# CTRC – Uncharacterized protein, Sus scrofa [F1SUW3]

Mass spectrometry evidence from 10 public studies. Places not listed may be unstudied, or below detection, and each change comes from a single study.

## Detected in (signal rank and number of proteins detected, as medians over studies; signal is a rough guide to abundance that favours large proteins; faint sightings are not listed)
- ileal contents	#11 of 270 (1 study)
- lung	#290 of 4600 (1 study)
- endometrium	#360 of 5100 (1 study)
- kidney	#600 of 3300 (1 study)
- liver	#840 of 5600 (1 study)
- glomerulus	#660 of 1400 (1 study)
- pancreas	#2500 of 6500 (2 studies, 550 to 4400)
- anterior pituitary cells	#3800 of 6400 (1 study)

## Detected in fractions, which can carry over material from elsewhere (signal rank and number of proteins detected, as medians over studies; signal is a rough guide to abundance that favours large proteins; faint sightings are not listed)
- seminal plasma, extracellular vesicles	#280 of 1700 (1 study)